Title: G-patch domain and KOW motifs-containing protein (GPKOW) in Sus scrofa [F1RW48]

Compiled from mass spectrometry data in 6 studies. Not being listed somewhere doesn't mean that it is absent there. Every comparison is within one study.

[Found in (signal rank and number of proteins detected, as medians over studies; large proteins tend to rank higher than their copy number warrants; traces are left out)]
- pituitary gland	no. 3300 of 6400 (1 study)
- pancreatic ductal organoids	no. 3900 of 8300 (1 study)
- granulosa cells	no. 3000 of 4300 (1 study)
- longissimus dorsi muscle	no. 3300 of 5100 (1 study)
- right atrium	no. 3600 of 5200 (1 study)
- pancreas	no. 4000 of 6000 (1 study)